## Acyl-CoA-binding protein homolog (Acbp2), Drosophila melanogaster

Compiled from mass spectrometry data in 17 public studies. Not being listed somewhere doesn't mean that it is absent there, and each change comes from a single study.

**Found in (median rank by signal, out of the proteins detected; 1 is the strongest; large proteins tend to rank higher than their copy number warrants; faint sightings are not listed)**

  midgut; no. 290 of 1400 (3 studies, 59 to 800)
  prepupa; no. 700 of 6900 (1 study)
  whole body; no. 480 of 3100 (3 studies, 410 to 1000)
  testis; no. 680 of 5700 (1 study)
  larva; no. 810 of 5100 (2 studies, 230 to 1400)
  flight muscle; no. 730 of 2200 (1 study)
  head; no. 1300 of 4600 (4 studies, 31 to 2400)
  male accessory gland; no. 750 of 1600 (1 study)
  female reproductive tract; no. 960 of 1700 (1 study)

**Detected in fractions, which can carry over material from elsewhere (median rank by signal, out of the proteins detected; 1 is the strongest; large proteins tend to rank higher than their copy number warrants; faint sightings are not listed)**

  brain, mitochondria; no. 480 of 2000 (1 study)

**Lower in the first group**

  fat body of third instar Drosophila melanogaster larvae; POLγ exonuclease-deficient mtDNA mutator vs tamas wild-type control: 1.9-fold (n=4)
  dissected guts of adult male Drosophila melanogaster; P. entomophila infection (6 h) vs uninfected: 1.7-fold (n=5)
  dissected guts of adult male Drosophila melanogaster; P. entomophila infection (16 h) vs uninfected: 1.6-fold (n=5)
  dissected guts of adult female Drosophila melanogaster; P. entomophila infection (16 h) vs uninfected: 3.1-fold (n=5)

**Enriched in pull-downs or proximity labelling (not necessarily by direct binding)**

  NeutrAvidin pull-downs of biotinylated proteins from fat body of Drosophila melanogaster larvae 6 h after wing imaginal disc ablation; cytosolic V5-TurboID vs lacZ without TurboID: quantified only in cytosolic V5-TurboID (n=3)